== PF3D7_0207700 (Serine repeat antigen 4) in Plasmodium falciparum [O96164] ==

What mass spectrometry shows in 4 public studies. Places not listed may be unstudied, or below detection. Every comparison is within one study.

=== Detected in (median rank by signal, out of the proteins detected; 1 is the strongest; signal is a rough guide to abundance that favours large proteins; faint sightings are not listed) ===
- asexual blood stage (Plasmodium falciparum with Homo sapiens) — no. 1600 of 5900 (1 study)
- cultured cells — no. 1800 of 3900 (2 studies)
- cultured cells (Plasmodium falciparum with Homo sapiens) — no. 1700 of 2600 (1 study)
- gametocytes — no. 2700 of 4300 (1 study)